# MUC20 – Mucin-20 in Homo sapiens [Q8N307]

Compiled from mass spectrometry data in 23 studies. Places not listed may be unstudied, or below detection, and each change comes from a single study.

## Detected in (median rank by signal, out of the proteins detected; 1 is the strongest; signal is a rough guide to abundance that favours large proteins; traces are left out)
  urine | #660 of 1500 (7 studies, 250 to 910)
  colon organoids | #2700 of 6800 (1 study)
  H441 cells | #3000 of 7700 (2 studies, 2200 to 3800)
  OE33 cells | #2600 of 5500 (1 study)
  BT-20 cells | #4300 of 8100 (1 study)
  bronchial epithelial cells (Homo sapiens with Severe acute respiratory syndrome coronavirus 2) | #3800 of 5400 (1 study)

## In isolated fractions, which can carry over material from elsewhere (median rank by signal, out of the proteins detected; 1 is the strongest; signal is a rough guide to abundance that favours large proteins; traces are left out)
  urine, extracellular vesicles | #290 of 1200 (2 studies, 130 to 460)

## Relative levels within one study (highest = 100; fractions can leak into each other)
  HCC1954 cells 100, HCC1937 cells 79, HCC70 cells 35, BT-549 cells 22, down to SK-BR-3 cells 13
  HCC1937 cells 100, MDA-MB-231 cells 19, HCC1599 cells 14, MDA-MB-453 cells 14, down to BT-549 cells 12

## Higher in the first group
  human A431 epidermoid carcinoma cells; gefitinib (48 h) vs untreated, both with control siRNA: 1.8x (n=3)
  human A431 epidermoid carcinoma cells; gefitinib (48 h) vs untreated, both with BCL6 siRNA: 1.8x (n=3)
  extracellular vesicles isolated from human amniotic fluid; term vs second trimester gestation: 2.7x (n=6)
  esophageal biopsies from humans; Barrett's esophagus vs normal esophagus: 5.5x (n=5)
  human jejunal enteroids derived from adult stem cells; apical-out suspension culture vs Matrigel culture, both in differentiation medium for 6 days: 5.3x (n=4)

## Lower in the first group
  primary normal human bronchial epithelial cells (NHBE) grown in culture; DZNep vs vehicle, SARS-CoV-2 infected: 1.6x (n=6)
  urine of people in living kidney transplantation; recipients 4 weeks after transplantation vs donors before transplantation: 4x (n=23)

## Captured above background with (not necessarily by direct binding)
  StcE E447D mucin pull-downs from human Capan-2 pancreatic cancer cell lysate vs human Capan-2 pancreatic cancer cell lysate; StcE E447D pull-down vs unenriched lysate: 1800x (n=3)
  StcE E447D mucin pull-downs from human OVCAR-3 ovarian cancer cell lysate vs human OVCAR-3 ovarian cancer cell lysate; StcE E447D pull-down vs unenriched lysate: 250x (n=3)